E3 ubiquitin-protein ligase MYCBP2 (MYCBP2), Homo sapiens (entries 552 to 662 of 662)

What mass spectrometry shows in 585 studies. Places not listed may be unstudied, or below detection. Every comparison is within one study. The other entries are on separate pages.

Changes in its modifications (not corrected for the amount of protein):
- S2319 phosphorylation (O75592): USP7 inhibitor (4 h) vs untreated, in human retinal pigment epithelial cells: 1.8-fold higher (n=2)
- S2319 phosphorylation (O75592): additional 10% serum (10 min) vs untreated, in human SU-DHL-4 cells: 1.5-fold higher (n=4)
- S2334 phosphorylation (O75592): 10% serum (10 min) vs untreated, in human ML-1 cells: 3.9-fold higher (n=4)
- S2687 phosphorylation (O75592): SARS-CoV-2 infection (24 h) vs mock, in human A549-ACE2 cells: 2.3-fold higher (n=3)
- S2687 phosphorylation (O75592): 30 min anti-IgM stimulation vs unstimulated, both with DMSO solvent, in human BL-2 Burkitt lymphoma cells: 1.4-fold higher (n=2)
- S2687 phosphorylation (O75592): 10% serum (10 min) vs untreated, in human BT-474 cells: 20-fold higher (n=4)
- S2687 phosphorylation (O75592): 10% serum (10 min) vs untreated, in human DLD-1 cells: 160-fold higher (n=4)
- S2687 phosphorylation (O75592): 10% serum (10 min) vs untreated, in human ML-1 cells: 37-fold higher (n=4)
- S2687 phosphorylation (O75592): cisplatin for 24 h vs untreated, V5 control cells, in human OVCAR5 ovarian cancer cells: 1.8-fold higher (n=4)
- S2687 phosphorylation (O75592): cisplatin for 24 h vs untreated, V5-CT45 cells, in human OVCAR5 ovarian cancer cells: 2.3-fold higher (n=4)
- S2687 phosphorylation (O75592): trametinib (1 µM, 2 h) vs DMSO, in human WM239a melanoma cells stably expressing BRAF V600E: 18-fold lower (n=4)
- S2787 phosphorylation (O75592): SARS-CoV-2 infection (24 h) vs mock, in human A549-ACE2 cells: 1.9-fold lower (n=3)
- S2787 phosphorylation (O75592): 10% serum (10 min) vs untreated, in human cardiac myocytes (HCM) in culture: 3.2-fold lower (n=4)
- S2787 phosphorylation (O75592): 2 µM rosiglitazone vs solvent control, in differentiated human SGBS adipocytes at day 12: 1.7-fold lower (n=4)
- S2789 phosphorylation (O75592): monkeypox virus infection (24 h) vs mock, in human foreskin fibroblast HFF-1 cells: 3.2-fold lower (n=5)
- S2789 phosphorylation (O75592): 2 µM rosiglitazone vs solvent control, in differentiated human SGBS adipocytes at day 12: 1.8-fold higher (n=4)
- S2789 phosphorylation (O75592): 8 days vs 0 min of differentiation, in human pluripotent stem cells differentiating into cerebral organoids: 1.4-fold higher (n=4)
- S2812 phosphorylation (O75592): CT45 siRNA vs control siRNA, untreated, in human 59M ovarian cancer cells: 3.9-fold lower (n=4)
- S2812 phosphorylation (O75592): prostaglandin E2 vs untreated, in human primary CD8+ T cells: 3.3-fold lower (n=5)
- S2812 phosphorylation (O75592): MRTX1257 (24 h) vs DMSO, in human NCI-H358 lung cancer cells: 1.3-fold higher (n=4)
- S2812 phosphorylation (O75592): kinase-dead DYRK1A(K188R)-SFB vs wild-type DYRK1A-SFB overexpression, in human RPE-1 retinal pigment epithelial cells: 1.3-fold lower (n=4)
- S2839 phosphorylation (O75592): 30 min anti-IgM stimulation vs unstimulated, both with DMSO solvent, in human BL-2 Burkitt lymphoma cells: 1.4-fold lower (n=2)
- S2839 phosphorylation (O75592): USP7 inhibitor (2 h) vs untreated, in human retinal pigment epithelial cells: 1.5-fold higher (n=3)
- S2839 phosphorylation (O75592): USP7 inhibitor (4 h) vs untreated, in human retinal pigment epithelial cells: 1.5-fold higher (n=2)
- S2839 phosphorylation (O75592): kinase-dead DYRK1A(K188R)-SFB vs wild-type DYRK1A-SFB overexpression, in human RPE-1 retinal pigment epithelial cells: 1.3-fold lower (n=4)
- S2844 phosphorylation (O75592): z-VAD-FMK added to carfilzomib vs carfilzomib alone, in human MM.1S multiple myeloma cells: 5.7-fold lower (n=3)
- S2844 phosphorylation (O75592): 8 days vs 0 min of differentiation, in human pluripotent stem cells differentiating into cerebral organoids: 1.5-fold higher (n=4)
- S2869 phosphorylation (O75592): 4 days vs 0 min of differentiation, in human pluripotent stem cells differentiating into cerebral organoids: 1.9-fold higher (n=4)
- S2869 phosphorylation (O75592): 8 days vs 0 min of differentiation, in human pluripotent stem cells differentiating into cerebral organoids: 2.1-fold higher (n=4)
- S2871 phosphorylation (O75592): 10% serum (10 min) vs untreated, in human HaCaT cells: 1.9-fold higher (n=4)
- S2871 phosphorylation (O75592): advanced heart failure vs non-failing control, in left ventricle myocardium of adult humans: 1.5-fold lower (n=8)
- S2871 phosphorylation (O75592): 10% serum (10 min) vs untreated, in human ML-1 cells: 2.8-fold higher (n=4)
- S2871 phosphorylation (O75592): cisplatin for 24 h vs untreated, V5 control cells, in human OVCAR5 ovarian cancer cells: quantified only in V5 untreated (n=4)
- S2871 phosphorylation (O75592): differentiated adipocytes (solvent) vs preadipocytes, in differentiated human SGBS adipocytes at day 12 vs human SGBS preadipocytes: 2.7-fold higher (n=4)
- S2871 phosphorylation (O75592): SCF (30 min) vs untreated, in human skin-derived mast cells cultured from skin: 2.1-fold higher (n=3)
- S2871 phosphorylation (O75592): SCF (30 min) vs untreated, in human skin-derived mast cells cultured from foreskin tissue: 2.1-fold higher (n=3)
- S2896 phosphorylation (O75592): USP7 inhibitor (4 h) vs untreated, in human retinal pigment epithelial cells: 1.4-fold lower (n=2)
- S2896 phosphorylation (O75592): okadaic acid vs untreated, in human retinal pigment epithelial cells: 1.3-fold lower (n=3)
- S2920 phosphorylation (O75592): 10% serum (10 min) vs untreated, in human cardiac myocytes (HCM) in culture: 2.1-fold lower (n=4)
- S2920 phosphorylation (O75592): 10% serum (10 min) vs untreated, in human ML-1 cells: 1.6-fold lower (n=4)
- S2920 phosphorylation (O75592): cisplatin for 24 h vs untreated, V5-CT45 cells, in human OVCAR5 ovarian cancer cells: 1.9-fold lower (n=4)
- S2985 phosphorylation (O75592): 30 min anti-IgM stimulation vs unstimulated, both with DMSO solvent, in human BL-2 Burkitt lymphoma cells: 2.1-fold lower (n=2)
- S2985 phosphorylation (O75592): prostaglandin E2 vs untreated, in human primary CD8+ T cells: 5-fold lower (n=5)
- S2985 phosphorylation (O75592): 10% serum (10 min) vs untreated, in human HaCaT cells: 15-fold lower (n=4)
- S2985 phosphorylation (O75592): vvDD-IL2 vaccinia virus infection vs mock, in human PANC-1 pancreatic carcinoma cells: 1.7-fold lower (n=4)
- S2985 phosphorylation (O75592): USP7 inhibitor (4 h) vs untreated, in human retinal pigment epithelial cells: 1.5-fold higher (n=2)
- S2985 phosphorylation (O75592): okadaic acid vs untreated, in human retinal pigment epithelial cells: 1.8-fold higher (n=3)
- S2985 phosphorylation (O75592): SCF (8 min) vs untreated, in human skin-derived mast cells cultured from skin: 4.3-fold lower (n=3)
- S3090 phosphorylation (O75592): 10% serum (10 min) vs untreated, in human cardiac myocytes (HCM) in culture: 1.6-fold higher (n=4)
- S3090 phosphorylation (O75592): 10% serum (10 min) vs untreated, in human DLD-1 cells: 3-fold higher (n=4)
- S3090 phosphorylation (O75592): 10% serum (10 min) vs untreated, in human HaCaT cells: 2.2-fold higher (n=4)
- S3090 phosphorylation (O75592): 10% serum (10 min) vs untreated, in human HepG2 cells: 2.4-fold higher (n=4)
- S3090 phosphorylation (O75592): tamoxifen-resistant (TAMR) vs parental, both serum-starved and unstimulated, in human MCF7 breast cancer cells: 7.2-fold higher (n=3)
- S3090 phosphorylation (O75592): 10% serum (10 min) vs untreated, in human MIA PaCa-2 cells: 2.4-fold higher (n=4)
- S3090 phosphorylation (O75592): 10% serum (10 min) vs untreated, in human ML-1 cells: 1.8-fold higher (n=4)
- S3090 phosphorylation (O75592): brigatinib (2.5 µM, 24 h) vs untreated, in human OVCAR-8 ovarian cancer cells: 1.6-fold lower (n=3)
- S3377 phosphorylation (O75592): 10% serum (10 min) vs untreated, in human ML-1 cells: 3.6-fold higher (n=4)
- S3426 phosphorylation (O75592): 10% serum (10 min) vs untreated, in human cardiac myocytes (HCM) in culture: 120-fold higher (n=4)
- S3426 phosphorylation (O75592): 10% serum (10 min) vs untreated, in human HaCaT cells: 96-fold higher (n=4)
- S3478 phosphorylation (O75592): SARS-CoV-2 infection (24 h) vs mock, in human A549-ACE2 cells: 2.5-fold higher (n=3)
- S3478 phosphorylation (O75592): 10% serum (10 min) vs untreated, in human cardiac myocytes (HCM) in culture: 1.7-fold higher (n=4)
- S3478 phosphorylation (O75592): VEGFA (15 min) vs untreated, in human coronary artery endothelial cells in culture: quantified only in VEGFA 15 min (n=4)
- S3478 phosphorylation (O75592): 10% serum (10 min) vs untreated, in human HaCaT cells: 2.4-fold higher (n=4)
- S3478 phosphorylation (O75592): 10% serum (10 min) vs untreated, in human MIA PaCa-2 cells: 1.6-fold higher (n=4)
- S3478 phosphorylation (O75592): 10% serum (10 min) vs untreated, in human ML-1 cells: 1.6-fold higher (n=4)
- S3478 phosphorylation (O75592): USP7 inhibitor (2 h) vs untreated, in human retinal pigment epithelial cells: 1.5-fold higher (n=3)
- S3478 phosphorylation (O75592): USP7 inhibitor (4 h) vs untreated, in human retinal pigment epithelial cells: 2.1-fold higher (n=2)
- S3478 phosphorylation (O75592): okadaic acid vs untreated, in human retinal pigment epithelial cells: 1.6-fold higher (n=3)
- S3478 phosphorylation (O75592): DYRK1A(WT)-SFB overexpression vs parental, in human RPE-1 retinal pigment epithelial cells: 1.8-fold lower (n=4)
- S3478 phosphorylation (O75592): kinase-dead DYRK1A(K188R)-SFB vs wild-type DYRK1A-SFB overexpression, in human RPE-1 retinal pigment epithelial cells: 2.3-fold higher (n=4)
- S3478 phosphorylation (O75592): insulin (10 nM, 15 min) vs unstimulated, in human SH-SY5Y neuroblastoma cells, serum-starved for 4 h: 2.1-fold higher (n=5)
- S3478 phosphorylation (O75592): IGF-1 (10 nM, 15 min) vs unstimulated, in human SH-SY5Y neuroblastoma cells, serum-starved for 4 h: 1.9-fold higher (n=6)
- S3478 phosphorylation (O75592): 1Ins analog (10 nM, 15 min) vs unstimulated, in human SH-SY5Y neuroblastoma cells, serum-starved for 4 h: 1.9-fold higher (n=6)
- S3478 phosphorylation (O75592): SCF (8 min) vs untreated, in human skin-derived mast cells cultured from skin: 3.6-fold higher (n=3)
- S3505 phosphorylation (O75592): 10% serum (10 min) vs untreated, in human BT-474 cells: 1.8-fold higher (n=4)
- S3505 phosphorylation (O75592): 10% serum (10 min) vs untreated, in human cardiac myocytes (HCM) in culture: 1.8-fold higher (n=4)
- S3505 phosphorylation (O75592): VEGFA (15 min) vs untreated, in human coronary artery endothelial cells in culture: 2.3-fold higher (n=4)
- S3505 phosphorylation (O75592): 10% serum (10 min) vs untreated, in human DLD-1 cells: 1.8-fold higher (n=4)
- S3505 phosphorylation (O75592): 10% serum (10 min) vs untreated, in human HaCaT cells: 3.6-fold higher (n=4)
- S3505 phosphorylation (O75592): 10% serum (10 min) vs untreated, in human HepG2 cells: 1.6-fold higher (n=4)
- S3505 phosphorylation (O75592): activation for 15 min vs unstimulated, in human Jurkat T cells: 1.9-fold higher (n=3)
- S3505 phosphorylation (O75592): 500 nM HSND80 (4 h) vs DMSO, in human MDA-MB-231 breast cancer cells: 1.6-fold lower (n=4)
- S3505 phosphorylation (O75592): 10% serum (10 min) vs untreated, in human MIA PaCa-2 cells: 1.7-fold higher (n=4)
- S3505 phosphorylation (O75592): 10% serum (10 min) vs untreated, in human ML-1 cells: 1.6-fold higher (n=4)
- S3505 phosphorylation (O75592): USP7 inhibitor (2 h) vs untreated, in human retinal pigment epithelial cells: 1.4-fold lower (n=3)
- S3505 phosphorylation (O75592): USP7 inhibitor (4 h) vs untreated, in human retinal pigment epithelial cells: 1.3-fold lower (n=2)
- S3505 phosphorylation (O75592): 2 µM rosiglitazone vs solvent control, in differentiated human SGBS adipocytes at day 12: 1.8-fold lower (n=4)
- S3505 phosphorylation (O75592): differentiated adipocytes (solvent) vs preadipocytes, in differentiated human SGBS adipocytes at day 12 vs human SGBS preadipocytes: 2.7-fold higher (n=4)
- S3505 phosphorylation (O75592): SCF (8 min) vs untreated, in human skin-derived mast cells cultured from skin: 3.4-fold higher (n=3)
- S3505 phosphorylation (O75592): SCF (30 min) vs untreated, in human skin-derived mast cells cultured from skin: 3.7-fold higher (n=3)
- S3505 phosphorylation (O75592): SCF (8 min) vs untreated, in human skin-derived mast cells cultured from foreskin tissue: 3.4-fold higher (n=3)
- S3505 phosphorylation (O75592): SCF (30 min) vs untreated, in human skin-derived mast cells cultured from foreskin tissue: 3.7-fold higher (n=3)
- S3505 phosphorylation (O75592): LB-100 (4 µM, 12 h) vs untreated, in human SW-480 colorectal adenocarcinoma cells: 2.2-fold higher (n=4)
- S3931 phosphorylation (O75592): vvDD-IL2 vaccinia virus infection vs mock, in human PANC-1 pancreatic carcinoma cells: 1.4-fold higher (n=4)
- S3931 and/or S3932 phosphorylation (O75592): SARS-CoV-2 infection (24 h) vs mock, in human A549-ACE2 cells: 4.7-fold higher (n=3)
- S3932 phosphorylation (O75592): vvDD-IL2 vaccinia virus infection vs mock, in human PANC-1 pancreatic carcinoma cells: 1.4-fold higher (n=4)
- S3932 phosphorylation (O75592): DYRK1B-SFB overexpression (doxycycline, 36 h) vs DYRK1B control line, in human RPE1 epithelial cells: 1.4-fold higher (n=2)
- T1625 phosphorylation (O75592): 30 min anti-IgM stimulation vs unstimulated, both with DMSO solvent, in human BL-2 Burkitt lymphoma cells: 1.9-fold higher (n=2)
- T1625 phosphorylation (O75592): DYRK1B-SFB overexpression (doxycycline, 36 h) vs DYRK1B control line, in human RPE1 epithelial cells: 2-fold higher (n=2)
- T2683 phosphorylation (O75592): SARS-CoV-2 infection (24 h) vs mock, in human A549-ACE2 cells: 2.2-fold higher (n=3)
- T2683 phosphorylation (O75592): 30 min anti-IgM stimulation vs unstimulated, both with DMSO solvent, in human BL-2 Burkitt lymphoma cells: 1.3-fold higher (n=2)
- T2683 phosphorylation (O75592): 10% serum (10 min) vs untreated, in human cardiac myocytes (HCM) in culture: 1.8-fold lower (n=4)
- T2683 phosphorylation (O75592): 10% serum (10 min) vs untreated, in human DLD-1 cells: 2-fold lower (n=4)
- T2683 phosphorylation (O75592): 10% serum (10 min) vs untreated, in human ML-1 cells: 2.7-fold lower (n=4)
- T2683 and/or S2687 phosphorylation (O75592): doxycycline-induced KRAS G12D vs vehicle, in human iPSC-derived alveolar epithelial type 2 cells carrying doxycycline-inducible KRAS G12D: 1.7-fold higher (n=4)
- Y2707 phosphotyrosine (O75592): pirtobrutinib vs DMSO in wild-type BTK cells, in human TMD8 lymphoma cells expressing BTK: 1.6-fold higher (n=2)
- Y2874 phosphorylation (O75592): 10% serum (10 min) vs untreated, in human cardiac myocytes (HCM) in culture: 3.7-fold higher (n=4)
- Y2874 phosphorylation (O75592): IGF-1 (10 nM, 15 min) vs unstimulated, in human SH-SY5Y neuroblastoma cells, serum-starved for 4 h: 4.5-fold higher (n=6)
- Y2874 phosphorylation (O75592): 1Ins analog (10 nM, 15 min) vs unstimulated, in human SH-SY5Y neuroblastoma cells, serum-starved for 4 h: 4-fold higher (n=6)
- Y3484 phosphotyrosine (O75592): pirtobrutinib vs DMSO in wild-type BTK cells, in human TMD8 lymphoma cells expressing BTK: 1.4-fold higher (n=2)
- Y3484 phosphotyrosine (O75592): pirtobrutinib vs DMSO in BTK L528W cells, in human TMD8 lymphoma cells expressing BTK: 1.3-fold higher (n=3)